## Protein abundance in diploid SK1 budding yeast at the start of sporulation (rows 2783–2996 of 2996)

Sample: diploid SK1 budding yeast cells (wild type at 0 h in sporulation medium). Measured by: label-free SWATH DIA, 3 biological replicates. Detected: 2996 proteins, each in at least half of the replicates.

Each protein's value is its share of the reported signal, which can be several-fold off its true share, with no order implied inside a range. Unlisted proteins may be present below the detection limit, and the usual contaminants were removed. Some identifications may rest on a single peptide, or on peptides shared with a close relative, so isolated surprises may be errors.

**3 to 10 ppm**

| gene | protein name |
| --- | --- |
| ACL4 | Assembly chaperone of RPL4 |
| APL6 | AP-3 complex subunit beta |
| ATP23 | Mitochondrial inner membrane protease ATP23 |
| AVL9 | Late secretory pathway protein AVL9 |
| c("YBR145W |  |
| c("YDR312W |  |
| c("YFL008W |  |
| CLB4 | G2/mitotic-specific cyclin-4 |
| COQ8 | Atypical kinase COQ8, mitochondrial |
| DLS1 | Protein DLS1 |
| EAF3 | Chromatin modification-related protein EAF3 |
| ENT1 | Epsin-1 |
| GCN3 | Translation initiation factor eIF2B subunit alpha |
| HIS3 | Imidazoleglycerol-phosphate dehydratase |
| IDS2 | IME2-dependent-signaling protein |
| IES1 | Ino eighty subunit 1 |
| JIP5 | WD repeat-containing protein JIP5 |
| LCB4 | Sphingoid long chain base kinase 4 |
| MAD1 | Spindle assembly checkpoint component MAD1 |
| NBP35 | Cytosolic Fe-S cluster assembly factor NBP35 |
| NOP16 | Nucleolar protein 16 |
| NUM1 | Nuclear migration protein NUM1 |
| OXA1 | Mitochondrial inner membrane protein OXA1 |
| PEA2 | Protein PEA2 |
| PGC1 | Phosphatidylglycerol phospholipase C |
| PMT7 | Probable dolichyl-phosphate-mannose--protein mannosyltransferase 7 |
| POL12 | DNA polymerase alpha subunit B |
| POM152 | Nucleoporin POM152 |
| PTC4 | Protein phosphatase 2C homolog 4 |
| RPF1 | Ribosome production factor 1 |
| RRP43 | Exosome complex component RRP43 |
| SIS2 | Phosphopantothenoylcysteine decarboxylase subunit SIS2 |
| SMD1 | Small nuclear ribonucleoprotein Sm D1 |
| SNX41 | Sorting nexin-41 |
| SPC24 | Kinetochore protein SPC24 |
| TAF13 | Transcription initiation factor TFIID subunit 13 |
| TCM62 | Mitochondrial chaperone TCM62 |
| TFB3 | RNA polymerase II transcription factor B subunit 3 |
| TSC10 | 3-ketodihydrosphingosine reductase TSC10 |
| UTP21 | U3 small nucleolar RNA-associated protein 21 |
| VCX1 | Vacuolar calcium ion transporter |
| YCR100C | Uncharacterized protein YCR100C |
| YIL165C | Putative nitrilase-like protein YIL165C |
| YRB30 | Ran-specific GTPase-activating protein 30 |

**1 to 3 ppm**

| symbol | protein |
| --- | --- |
| ADF1 | Antisense of depressing factor protein 1 |
| AIM3 | Altered inheritance of mitochondria protein 3 |
| APL5 | AP-3 complex subunit delta |
| ARG82 | Inositol polyphosphate multikinase |
| AVT4 | Vacuolar amino acid transporter 4 |
| BCS1 | Mitochondrial chaperone BCS1 |
| BEM1 | Bud emergence protein 1 |
| BIG1 | Protein BIG1 |
| BOL1 | BolA-like protein 1 |
| c("YBR080C |  |
| c("YBR092C |  |
| c("YDR295C |  |
| c("YGR143W |  |
| c("YHL035C |  |
| c("YHR053C |  |
| c("YLR197W |  |
| CBP2 | Cytochrome B pre-mRNA-processing protein 2 |
| CBP4 | Assembly factor CBP4 |
| CDC123 | Translation initiation factor eIF2 assembly protein |
| CDD1 | Cytidine deaminase |
| CHD1 | Chromo domain-containing protein 1 |
| CIA1 | Cytosolic iron-sulfur protein assembly protein 1 |
| CIR2 | Probable electron transfer flavoprotein-ubiquinone oxidoreductase, mitochondrial |
| CLD1 | Cardiolipin-specific deacylase 1, mitochondrial |
| COG6 | Conserved oligomeric Golgi complex subunit 6 |
| CRZ1 | Transcriptional regulator CRZ1 |
| CSM1 | Monopolin complex subunit CSM1 |
| DAM1 | DASH complex subunit DAM1 |
| DPH1 | 2-(3-amino-3-carboxypropyl)histidine synthase subunit 1 |
| DPH2 | 2-(3-amino-3-carboxypropyl)histidine synthase subunit 2 |
| DPH6 | Diphthine--ammonia ligase |
| DUG2 | Probable di- and tripeptidase DUG2 |
| DUG3 | Probable glutamine amidotransferase DUG3 |
| DYN2 | Dynein light chain 1, cytoplasmic |
| ECT1 | Ethanolamine-phosphate cytidylyltransferase |
| ELO3 | Fatty acid elongase 3 |
| ERG4 | Delta(24(24(1)))-sterol reductase ERG4 |
| EXG2 | Glucan 1,3-beta-glucosidase 2 |
| FAT1 | Very long-chain fatty acid transport protein |
| FLC2 | Flavin carrier protein 2 |
| FLO9 | Flocculation protein FLO9 |
| FZF1 | Zinc finger protein FZF1 |
| GAT4 | Protein GAT4 |
| GPB1 | Guanine nucleotide-binding protein subunit beta 1 |
| GTF1 | Glutamyl-tRNA(Gln) amidotransferase subunit F, mitochondrial |
| GYP7 | GTPase-activating protein GYP7 |
| HIT1 | Protein HIT1 |
| HSF1 | Heat shock transcription factor |
| HST2 | NAD-dependent protein deacetylase HST2 |
| HTB2 | Histone H2B.2 |
| ISU2 | Iron sulfur cluster assembly protein 2, mitochondrial |
| KAE1 | tRNA N6-adenosine threonylcarbamoyltransferase |
| KIN1 | Serine/threonine protein kinase KIN1 |
| KTD1 | Protein-toxin resistance protein KTD1 |
| LCB5 | Sphingoid long chain base kinase 5 |
| LRP1 | Exosome complex protein LRP1 |
| LTO1 | Protein LTO1 |
| MCM6 | DNA replication licensing factor MCM6 |
| MDN1 | Midasin |
| MEP2 | Ammonium transporter MEP2 |
| MIG1 | Regulatory protein MIG1 |
| MKK2 | MAP kinase kinase MKK2/SSP33 |
| MPT5 | Suppressor protein MPT5 |
| MRH4 | ATP-dependent RNA helicase MRH4, mitochondrial |
| MSH5 | MutS protein homolog 5 |
| MSN4 | Zinc finger protein MSN4 |
| MVP1 | Sorting nexin MVP1 |
| NAB6 | RNA-binding protein NAB6 |
| NAR1 | Cytosolic Fe-S cluster assembly factor NAR1 |
| NBL1 | N-terminal-borealin-like protein |
| NMD5 | Nonsense-mediated mRNA decay protein 5 |
| NOP9 | Nucleolar protein 9 |
| NUP1 | Nucleoporin NUP1 |
| NUP120 | Nucleoporin NUP120 |
| ORT1 | Mitochondrial ornithine transporter 1 |
| PAP1 | Poly(A) polymerase |
| PBS2 | MAP kinase kinase PBS2 |
| PCP1 | Rhomboid protein 1, mitochondrial |
| PEF1 | Peflin |
| PEX7 | Peroxisomal targeting signal 2 receptor |
| PHO23 | Transcriptional regulatory protein PHO23 |
| PHR1 | Deoxyribodipyrimidine photo-lyase, mitochondrial |
| PIG2 | GSY2-interacting protein PIG2 |
| PIS1 | CDP-diacylglycerol--inositol 3-phosphatidyltransferase |
| PKC1 | Protein kinase C-like 1 |
| PKH1 | Serine/threonine-protein kinase PKH1 |
| PLB2 | Lysophospholipase 2 |
| PLP1 | Phosducin-like protein 1 |
| PRP8 | Pre-mRNA-splicing factor 8 |
| PTP1 | Tyrosine-protein phosphatase 1 |
| RAS1 | Ras-like protein 1 |
| RAT1 | 5'-3' exoribonuclease 2 |
| RED1 | Protein RED1 |
| REP1 | Partitioning protein REP1 |
| RGD1 | RHO GTPase-activating protein RGD1 |
| RNH70 | RNA exonuclease 1 |
| RPC11 | DNA-directed RNA polymerase III subunit RPC10 |
| RPM2 | Ribonuclease P protein component, mitochondrial |
| RPS26B | Small ribosomal subunit protein eS26B |
| RRT14 | Regulator of rDNA transcription protein 14 |
| RRT6 | Regulator of rDNA transcription protein 6 |
| RSC30 | Chromatin structure-remodeling complex protein RSC30 |
| SAN1 | Protein SAN1 |
| SAP30 | Transcriptional regulatory protein SAP30 |
| SCO1 | Protein SCO1, mitochondrial |
| SCW10 | Probable family 17 glucosidase SCW10 |
| SEC1 | Protein transport protein SEC1 |
| SEC11 | Signal peptidase complex catalytic subunit SEC11 |
| SHE9 | Sensitive to high expression protein 9, mitochondrial |
| SKI3 | Superkiller protein 3 |
| SKT5 | Chitin synthase regulator SKT5 |
| SNF12 | Transcription regulatory protein SNF12 |
| SPB4 | ATP-dependent rRNA helicase SPB4 |
| SPC110 | Spindle pole body component 110 |
| SPC25 | Kinetochore protein SPC25 |
| SPO13 | Meiosis-specific protein SPO13 |
| SRL3 | Protein SRL3 |
| SRO7 | Lethal(2) giant larvae protein homolog SRO7 |
| SUM1 | Suppressor of mar1-1 protein |
| TAF10 | SAGA complex/transcription factor TFIID complex subunit TAF10 |
| TAT1 | Valine/tyrosine/tryptophan amino-acid permease 1 |
| TFB1 | General transcription and DNA repair factor IIH subunit TFB1 |
| TIM22 | Mitochondrial import inner membrane translocase subunit TIM22 |
| TIM54 | Mitochondrial import inner membrane translocase subunit TIM54 |
| TPO2 | Polyamine transporter 2 |
| TRM11 | tRNA (guanine(10)-N(2))-methyltransferase |
| TRS31 | Trafficking protein particle complex subunit 31 |
| TY1B-DR1/TY1B-DR3/TY1B-DR4/… | Transposon Ty1-DR1 Gag-Pol polyprotein |
| TY2A-C/TY2A-DR1/TY2B-DR1/… | Transposon Ty2-C Gag polyprotein |
| UBC11 | Ubiquitin-conjugating enzyme E2-18 kDa |
| UBC6 | Ubiquitin-conjugating enzyme E2 6 |
| UBX3 | UBX domain-containing protein 3 |
| UNDEF_SK1_604-3201 |  |
| UTP6 | U3 small nucleolar RNA-associated protein 6 |
| VAC14 | Vacuole morphology and inheritance protein 14 |
| VBA4 | Vacuolar basic amino acid transporter 4 |
| VNX1 | Low affinity vacuolar monovalent cation/H(+) antiporter |
| VPS51 | Vacuolar protein sorting-associated protein 51 |
| VTA1 | Vacuolar protein sorting-associated protein VTA1 |
| YDR042C | Uncharacterized protein YDR042C |
| YFH7 | ATP-dependent kinase YFH7 |
| YFL040W | Probable metabolite transport protein YFL040W |
| YGL108C | Uncharacterized protein YGL108C |
| YGL117W | Uncharacterized protein YGL117W |
| YGL185C | Putative 2-hydroxyacid dehydrogenase YGL185C |
| YGR026W | Uncharacterized membrane protein YGR026W |
| YHL012W | Probable UTP--glucose-1-phosphate uridylyltransferase |
| YLR363W-A | Uncharacterized protein YLR363W-A |
| YMR310C | Putative methyltransferase YMR310C |
| YOL131W | Uncharacterized protein YOL131W |
| YPL067C | Uncharacterized protein YPL067C |
| YPR098C | Uncharacterized mitochondrial outer membrane protein YPR098C |

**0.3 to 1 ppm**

| gene | protein |
| --- | --- |
| APM3 | AP-3 complex subunit mu |
| c("YBR245C |  |
| CSS3 | Secreted protein CSS3 |
| GIP4 | GLC7-interacting protein 4 |
| MAM3 | Protein MAM3 |
| MGA2 | Protein MGA2 |
| MNN10 | Probable alpha-1,6-mannosyltransferase MNN10 |
| NUP53 | Nucleoporin NUP53 |
| PRP45 | Pre-mRNA-processing protein 45 |
| RPS26A | Small ribosomal subunit protein eS26A |
| RSC2 | Chromatin structure-remodeling complex subunit RSC2 |
| SAM3 | S-adenosylmethionine permease SAM3 |
| SAP185 | SIT4-associating protein SAP185 |
| SEC8 | Exocyst complex component SEC8 |
| SHE3 | SWI5-dependent HO expression protein 3 |
| SPE2 | S-adenosylmethionine decarboxylase proenzyme |
| VPS33 | Vacuolar protein sorting-associated protein 33 |
| YBR071W | Uncharacterized protein YBR071W |